GALNT4 (Uncharacterized protein) in Sus scrofa

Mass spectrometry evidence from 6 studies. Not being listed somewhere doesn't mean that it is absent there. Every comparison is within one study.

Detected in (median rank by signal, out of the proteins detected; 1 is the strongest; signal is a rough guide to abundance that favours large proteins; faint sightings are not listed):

  stomach pylorus: no. 680 of 3000 (1 study)
  ileum: no. 760 of 3300 (1 study)
  distal colon: no. 780 of 3200 (1 study)
  cecum: no. 820 of 3500 (1 study)
  stomach fundus: no. 730 of 2400 (1 study)
  anterior pituitary cells: no. 1600 of 6400 (1 study)
  proximal colon: no. 1300 of 3500 (1 study)
  endometrium: no. 2000 of 5100 (1 study)
  pancreatic ductal organoids: no. 4000 of 8300 (1 study)

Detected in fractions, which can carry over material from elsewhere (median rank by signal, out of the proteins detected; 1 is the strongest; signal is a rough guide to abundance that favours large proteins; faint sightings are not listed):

  gastric parietal cells, stimulation-associated vesicles: no. 170 of 2400 (1 study)
  seminal plasma, extracellular vesicles: no. 360 of 1200 (1 study)